**Rattus norvegicus Clock (Circadian locomoter output cycles protein kaput)**

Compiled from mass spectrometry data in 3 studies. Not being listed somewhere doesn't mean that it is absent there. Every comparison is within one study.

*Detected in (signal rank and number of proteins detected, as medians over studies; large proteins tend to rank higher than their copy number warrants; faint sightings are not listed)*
• INS-1E cells	#6300 of 10000 (1 study)

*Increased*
• bile acid diet (1% w/w, 10 days) vs control diet — colonic epithelial cells isolated from male Wistar Munich rats — 1.3-fold (n=5)

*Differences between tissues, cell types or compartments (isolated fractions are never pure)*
• nucleus vs total lysate — Rattus norvegicus INS-1E cells — 2-fold higher (n=3)

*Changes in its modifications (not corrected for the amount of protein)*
• S406 and/or S408 phosphorylation (Q9WVS9): hyperosmotic stress vs untreated — differentiated rat L6 myotubes — 2.2-fold lower (n=3)